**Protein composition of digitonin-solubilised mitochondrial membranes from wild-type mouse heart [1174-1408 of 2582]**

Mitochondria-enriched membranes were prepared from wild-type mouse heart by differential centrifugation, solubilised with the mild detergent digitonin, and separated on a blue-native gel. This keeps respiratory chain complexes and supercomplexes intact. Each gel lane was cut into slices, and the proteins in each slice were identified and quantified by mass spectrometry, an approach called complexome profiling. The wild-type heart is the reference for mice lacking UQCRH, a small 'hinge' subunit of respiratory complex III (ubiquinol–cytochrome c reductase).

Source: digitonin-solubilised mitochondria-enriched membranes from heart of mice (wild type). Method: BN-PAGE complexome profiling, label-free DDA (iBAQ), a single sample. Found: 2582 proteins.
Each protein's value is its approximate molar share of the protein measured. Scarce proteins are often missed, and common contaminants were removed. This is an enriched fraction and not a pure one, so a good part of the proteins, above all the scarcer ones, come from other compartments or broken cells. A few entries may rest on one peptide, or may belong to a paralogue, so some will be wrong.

| symbol | protein | share (ppm) |
| --- | --- | --- |
| Mrpl24 | Large ribosomal subunit protein uL24m | 7.2 |
| Eif3f | Eukaryotic translation initiation factor 3 subunit F | 7.2 |
| Ddah2 | Putative hydrolase DDAH2 | 7.1 |
| Rbp1 | Retinol-binding protein 1 | 7.1 |
| Fam210b | Protein FAM210B, mitochondrial | 7.1 |
| Ezr | Ezrin | 7.1 |
| Scrn3 | Secernin-3 | 7.1 |
| Dap3 | 28S ribosomal protein S29, mitochondrial | 7.1 |
| Cuta | Protein CutA | 7 |
| Arpc1b | Actin-related protein 2/3 complex subunit | 7 |
| Mrpl4 | Large ribosomal subunit protein uL4m | 7 |
| Rbbp9 | Serine hydrolase RBBP9 | 7 |
| Abcb9 | ATP-binding cassette sub-family B member 9 | 6.9 |
| Arpc1a | Actin-related protein 2/3 complex subunit 1A | 6.9 |
| Slc12a7 | Solute carrier family 12 member 7 | 6.9 |
| Ube2k | Ubiquitin-conjugating enzyme E2 K | 6.9 |
| Clpb | Caseinolytic peptidase B protein homolog | 6.8 |
| Rpl36a | Large ribosomal subunit protein eL42 | 6.8 |
| Lrpap1 | Alpha-2-macroglobulin receptor-associated protein | 6.8 |
| Lypla2 | Acyl-protein thioesterase 2 | 6.8 |
| Klhl41 | Kelch-like protein 41 | 6.8 |
| Serbp1 | Plasminogen activator inhibitor 1 RNA-binding protein | 6.7 |
| Txndc17 | Thioredoxin domain-containing protein 17 | 6.7 |
| Chchd4 | Mitochondrial intermembrane space import and assembly protein 40 | 6.7 |
| Guf1 | Translation factor Guf1, mitochondrial | 6.7 |
| Sec61b | Protein transport protein Sec61 subunit beta | 6.7 |
| Serpinc1 | Antithrombin-III | 6.7 |
| Pfkl | ATP-dependent 6-phosphofructokinase, liver type | 6.7 |
| Pdcd5 | Programmed cell death protein 5 | 6.7 |
| Comtd1 | Catechol O-methyltransferase domain-containing protein 1 | 6.6 |
| Fdx1 | Adrenodoxin, mitochondrial | 6.6 |
| Mrps25 | Small ribosomal subunit protein mS25 | 6.6 |
| Mettl7a1 | MCG20149, isoform CRA_a | 6.6 |
| Mief2 | Mitochondrial dynamics protein MID49 | 6.6 |
| Dad1 | Dolichyl-diphosphooligosaccharide--protein glycosyltransferase subunit DAD1 | 6.6 |
| Btf3 | Transcription factor BTF3 | 6.5 |
| Fus | RNA-binding protein FUS | 6.5 |
| Ranbp1 | Ran-specific GTPase-activating protein | 6.5 |
| Pdcd6ip | Programmed cell death 6-interacting protein | 6.5 |
| Ryr2 | Ryanodine receptor 2 | 6.5 |
| Itgb6 | Integrin beta | 6.5 |
| Itga6 | Integrin alpha-6 | 6.5 |
| Ap1b1 | AP complex subunit beta | 6.5 |
| Phyh | Phytanoyl-CoA dioxygenase, peroxisomal | 6.5 |
| Sgcb | Beta-sarcoglycan | 6.4 |
| Rpl10 | 60S ribosomal protein L10 | 6.4 |
| Ppib | Peptidyl-prolyl cis-trans isomerase B | 6.4 |
| Rpl26 | 60S ribosomal protein L26 | 6.4 |
| Aamdc | Mth938 domain-containing protein | 6.4 |
| Mapre1 | Microtubule-associated protein RP/EB family member 1 | 6.4 |
| Gadd45gip1 | Large ribosomal subunit protein mL64 | 6.4 |
| Cdipt | CDP-diacylglycerol--inositol 3-phosphatidyltransferase | 6.4 |
| Ppt1 | Palmitoyl-protein thioesterase 1 | 6.4 |
| Hyou1 | Hypoxia up-regulated protein 1 | 6.3 |
| Tmed2 | Transmembrane emp24 domain-containing protein 2 | 6.3 |
| Mrpl50 | Large ribosomal subunit protein mL50 | 6.3 |
| Phyhd1 | Phytanoyl-CoA dioxygenase domain-containing protein 1 | 6.3 |
| Mvp | Major vault protein | 6.3 |
| Eif6 | Eukaryotic translation initiation factor 6 | 6.3 |
| Tiprl | TIP41-like protein | 6.3 |
| Lasp1 | LIM and SH3 domain protein 1 | 6.2 |
| Mrps15 | Small ribosomal subunit protein uS15m | 6.2 |
| Tmem223 | Transmembrane protein 223 | 6.2 |
| Sgta | Small glutamine-rich tetratricopeptide repeat-containing protein alpha | 6.2 |
| Atp5g2 | ATP synthase F(0) complex subunit C2, mitochondrial | 6.2 |
| Ergic1 | Endoplasmic reticulum-Golgi intermediate compartment protein 1 | 6.1 |
| Lnpep | Leucyl-cystinyl aminopeptidase | 6.1 |
| Cand2 | Cullin-associated NEDD8-dissociated protein 2 | 6.1 |
| Pdcd6 | Programmed cell death protein 6 | 6.1 |
| Pecr | Peroxisomal trans-2-enoyl-CoA reductase | 6.1 |
| Stom | Stomatin | 6.1 |
| Fmc1 | Protein FMC1 homolog | 6.1 |
| 4930447C04Rik | RIKEN cDNA 4930447C04 gene | 6.1 |
| Hmgb2 | High mobility group protein B2 | 6 |
| Pycard | Apoptosis-associated speck-like protein containing a CARD | 6 |
| Cox11 | Cytochrome c oxidase assembly protein COX11, mitochondrial | 6 |
| Smim1 | Small integral membrane protein 1 | 6 |
| Yme1l1 | ATP-dependent zinc metalloprotease YME1L1 | 6 |
| Mrpl37 | Large ribosomal subunit protein mL37 | 6 |
| Acp1 | Low molecular weight phosphotyrosine protein phosphatase | 5.9 |
| Nudt13 | Nucleoside diphosphate-linked moiety X motif 13 | 5.9 |
| Crk | Adapter molecule crk | 5.9 |
| Dysf | Dysferlin | 5.9 |
| Dhrs7 | Dehydrogenase/reductase SDR family member 7 | 5.9 |
| Fundc1 | FUN14 domain-containing protein 1 | 5.9 |
| Nadk2 | NAD kinase 2, mitochondrial | 5.9 |
| Rexo2 | Oligoribonuclease, mitochondrial | 5.9 |
| Eml2 | Echinoderm microtubule-associated protein-like 2 | 5.9 |
| Hax1 | HCLS1-associated protein X-1 | 5.9 |
| Acad11 | Acyl-CoA dehydrogenase family member 11 | 5.9 |
| S100a6 | Protein S100-A6 | 5.9 |
| Apeh | Acylamino-acid-releasing enzyme | 5.8 |
| Dtymk | Thymidylate kinase | 5.8 |
| Psmc3 | 26S proteasome regulatory subunit 6A | 5.8 |
| Mrpl15 | Large ribosomal subunit protein uL15m | 5.8 |
| Tom1 | Target of Myb protein 1 | 5.8 |
| Cars2 | Probable cysteine--tRNA ligase, mitochondrial | 5.8 |
| Rap1b | Ras-related protein Rap-1b | 5.8 |
| Psmc1 | 26S proteasome regulatory subunit 4 | 5.8 |
| Mindy1 | Ubiquitin carboxyl-terminal hydrolase MINDY-1 | 5.8 |
| Rpl23 | Large ribosomal subunit protein uL14 | 5.8 |
| Gsr | Glutathione reductase, mitochondrial | 5.8 |
| Rab9a | Ras-related protein Rab-9A | 5.8 |
| Diablo | Diablo IAP-binding mitochondrial protein | 5.8 |
| Snap23 | Synaptosomal-associated protein 23 | 5.7 |
| Nt5dc3 | 5'-nucleotidase domain-containing protein 3 | 5.7 |
| Agtrap | Type-1 angiotensin II receptor-associated protein | 5.7 |
| Gstm7 | Glutathione S-transferase Mu 7 | 5.7 |
| Cryz | Quinone oxidoreductase | 5.7 |
| Ola1 | Obg-like ATPase 1 | 5.6 |
| Trak1 | Trafficking kinesin-binding protein 1 | 5.6 |
| Blmh | Bleomycin hydrolase | 5.6 |
| Pcbp2 | Poly(rC)-binding protein 2 | 5.6 |
| Scrn2 | Secernin-2 | 5.6 |
| Myl12a | Myosin, light chain 12A, regulatory, non-sarcomeric | 5.6 |
| Hnrnpc | Heterogeneous nuclear ribonucleoproteins C1/C2 | 5.6 |
| Mrps24 | Small ribosomal subunit protein uS3m | 5.6 |
| Ppm1a | Protein phosphatase 1A | 5.6 |
| Lxn | Latexin | 5.6 |
| Mrps22 | Small ribosomal subunit protein mS22 | 5.6 |
| Pdpr | Pyruvate dehydrogenase phosphatase regulatory subunit, mitochondrial | 5.6 |
| Psmd3 | 26S proteasome non-ATPase regulatory subunit 3 | 5.6 |
| Arpc5l | Actin-related protein 2/3 complex subunit 5-like protein | 5.5 |
| Rps9 | Small ribosomal subunit protein uS4 | 5.5 |
| Fgf1 | Fibroblast growth factor 1 | 5.5 |
| Bckdk | [3-methyl-2-oxobutanoate dehydrogenase [lipoamide]] kinase, mitochondrial | 5.5 |
| Ppp2r2a | Serine/threonine-protein phosphatase 2A 55 kDa regulatory subunit B | 5.5 |
| Lama4 | Laminin subunit alpha-4 | 5.5 |
| Mat2a | S-adenosylmethionine synthase | 5.5 |
| Spata5 | Spermatogenesis-associated protein 5 | 5.5 |
| Afg3l1 | Mitochondrial inner membrane m-AAA protease component AFG3L1 | 5.5 |
| Syncrip | Heterogeneous nuclear ribonucleoprotein Q | 5.5 |
| Eif3l | Eukaryotic translation initiation factor 3 subunit L | 5.4 |
| Vkorc1l1 | Vitamin K epoxide reductase complex subunit 1-like protein 1 | 5.4 |
| Rpl7a | Large ribosomal subunit protein eL8 | 5.3 |
| Echdc3 | Enoyl-CoA hydratase domain-containing protein 3, mitochondrial | 5.3 |
| Cd200 | OX-2 membrane glycoprotein | 5.3 |
| Aldh3a2 | Aldehyde dehydrogenase | 5.3 |
| Abhd10 | Palmitoyl-protein thioesterase ABHD10, mitochondrial | 5.3 |
| Orm1 | Alpha-1-acid glycoprotein 1 | 5.3 |
| F11r | Junctional adhesion molecule A | 5.3 |
| Mrpl47 | Large ribosomal subunit protein uL29m | 5.3 |
| Acbd3 | Acyl-Coenzyme A binding domain containing 3, isoform CRA_b | 5.2 |
| Rtn3 | Reticulon-3 | 5.2 |
| Stk39 | STE20/SPS1-related proline-alanine-rich protein kinase | 5.2 |
| Hsd17b11 | Estradiol 17-beta-dehydrogenase 11 | 5.2 |
| Cpox | Oxygen-dependent coproporphyrinogen-III oxidase, mitochondrial | 5.2 |
| Lhpp | Phospholysine phosphohistidine inorganic pyrophosphate phosphatase | 5.1 |
| Lta4h | Leukotriene A-4 hydrolase | 5.1 |
| Mrpl33 | 39S ribosomal protein L33, mitochondrial | 5.1 |
| Guk1 | Guanylate kinase | 5.1 |
| Synj2bp | Synaptojanin-2-binding protein | 5.1 |
| Hnrnpu | Heterogeneous nuclear ribonucleoprotein U | 5 |
| Ube2m | NEDD8-conjugating enzyme Ubc12 | 5 |
| Usp14 | Ubiquitin carboxyl-terminal hydrolase 14 | 5 |
| Pgp | Glycerol-3-phosphate phosphatase | 5 |
| Tstd3 | Thiosulfate sulfurtransferase/rhodanese-like domain-containing protein 3 | 5 |
| Rpl24 | Large ribosomal subunit protein eL24 | 5 |
| Ptpmt1 | Phosphatidylglycerophosphatase and protein-tyrosine phosphatase 1 | 5 |
| Mon2 | Protein MON2 homolog | 5 |
| Arpc5 | Actin-related protein 2/3 complex subunit 5 | 5 |
| Psmd14 | 26S proteasome non-ATPase regulatory subunit 14 | 5 |
| Tln1 | Talin-1 | 5 |
| Mrpl39 | Large ribosomal subunit protein mL39 | 5 |
| Gimap4 | GTPase IMAP family member 4 | 5 |
| Tmed9 | Transmembrane emp24 domain-containing protein 9 | 5 |
| Mrpl30 | Large ribosomal subunit protein uL30m | 4.9 |
| Arf2 | ADP-ribosylation factor 2 | 4.9 |
| Serpina1a | Alpha-1-antitrypsin 1-1 | 4.9 |
| Twf2 | Twinfilin-2 | 4.9 |
| Septin2 | Septin-2 | 4.9 |
| Ttc19 | Tetratricopeptide repeat protein 19, mitochondrial | 4.9 |
| Dnajc30 | DnaJ homolog subfamily C member 30, mitochondrial | 4.9 |
| Steap4 | Metalloreductase STEAP4 | 4.9 |
| Armc10 | Armadillo repeat-containing protein 10 | 4.9 |
| Chpt1 | Cholinephosphotransferase 1 | 4.8 |
| Inpp1 | Inositol polyphosphate 1-phosphatase | 4.8 |
| Pdia4 | Protein disulfide-isomerase A4 | 4.8 |
| Plgrkt | Plasminogen receptor (KT) | 4.8 |
| Nptn | Neuroplastin | 4.8 |
| Sars2 | Serine--tRNA ligase, mitochondrial | 4.8 |
| Epb41 | Protein 4.1 | 4.8 |
| Actn2 | Alpha-actinin-2 | 4.8 |
| Tardbp | TAR DNA-binding protein 43 | 4.7 |
| Cnih4 | Cornichon homolog 4 (Drosophila), isoform CRA_a | 4.7 |
| Mterf2 | Transcription termination factor 2, mitochondrial | 4.7 |
| Slc25a32 | Solute carrier family 25 member 32 | 4.7 |
| Rmnd1 | Required for meiotic nuclear division protein 1 homolog | 4.7 |
| Cops8 | COP9 signalosome complex subunit 8 | 4.7 |
| Rtn4 | Reticulon-4 | 4.7 |
| Mtap | S-methyl-5'-thioadenosine phosphorylase | 4.7 |
| Ca1 | Carbonic anhydrase 1 | 4.7 |
| Cab39 | Calcium-binding protein 39 | 4.7 |
| Me1 | NADP-dependent malic enzyme | 4.7 |
| Acy3 | N-acyl-aromatic-L-amino acid amidohydrolase (carboxylate-forming) | 4.7 |
| Psmc2 | 26S proteasome regulatory subunit 7 | 4.7 |
| Gls | Glutaminase kidney isoform, mitochondrial | 4.7 |
| Mrps10 | 28S ribosomal protein S10, mitochondrial | 4.6 |
| Ndufaf6 | NADH dehydrogenase (ubiquinone) complex I, assembly factor 6 | 4.6 |
| Mapk1 | Mitogen-activated protein kinase 1 | 4.6 |
| Mrpl49 | Large ribosomal subunit protein mL49 | 4.6 |
| Ppm1b | Protein phosphatase 1B | 4.6 |
| Ube2i | SUMO-conjugating enzyme UBC9 | 4.6 |
| Lcp1 | Plastin-2 | 4.6 |
| Kras | GTPase KRas | 4.6 |
| Rpl18a | 60S ribosomal protein L18a | 4.6 |
| Mcu | Calcium uniporter protein, mitochondrial | 4.5 |
| Npepl1 | Probable aminopeptidase NPEPL1 | 4.5 |
| Ca3 | Carbonic anhydrase 3 | 4.5 |
| Dnajc28 | DnaJ homolog subfamily C member 28 | 4.5 |
| Mcam | Cell surface glycoprotein MUC18 | 4.5 |
| Ipo5 | Importin-5 | 4.5 |
| Hdlbp | Vigilin | 4.5 |
| Pitpnb | Phosphatidylinositol transfer protein beta isoform | 4.5 |
| Cluh | Clustered mitochondria protein homolog | 4.4 |
| Oxsr1 | Serine/threonine-protein kinase OSR1 | 4.4 |
| Tppp | Tubulin polymerization-promoting protein | 4.4 |
| Clta | Clathrin light chain | 4.4 |
| Cops5 | COP9 signalosome complex subunit 5 | 4.4 |
| Ahsa1 | Activator of 90 kDa heat shock protein ATPase homolog 1 | 4.4 |
| Elavl1 | ELAV-like protein 1 | 4.4 |
| Cox19 | Cytochrome c oxidase assembly protein COX19 | 4.4 |
| Cd59a | CD59A glycoprotein | 4.4 |
| Map4 | Microtubule-associated protein 4 | 4.4 |
| Tfg | TFG protein | 4.4 |
| Hnrnpa0 | Heterogeneous nuclear ribonucleoprotein A0 | 4.3 |
| Serpinb9 | Leukocyte elastase inhibitor | 4.3 |
| Nubpl | Iron-sulfur cluster transfer protein NUBPL | 4.3 |
| Eif2s3x | Eukaryotic translation initiation factor 2 subunit 3, X-linked | 4.3 |
| Nudt19 | Acyl-coenzyme A diphosphatase NUDT19 | 4.3 |
| Mars2 | Methionine--tRNA ligase, mitochondrial | 4.3 |
| Wars1 | Tryptophan--tRNA ligase, cytoplasmic | 4.3 |
| Mrs2 | Magnesium transporter MRS2 homolog, mitochondrial | 4.2 |
| Serping1 | Plasma protease C1 inhibitor | 4.2 |
| Dpm3 | Dolichol-phosphate mannosyltransferase subunit 3 | 4.2 |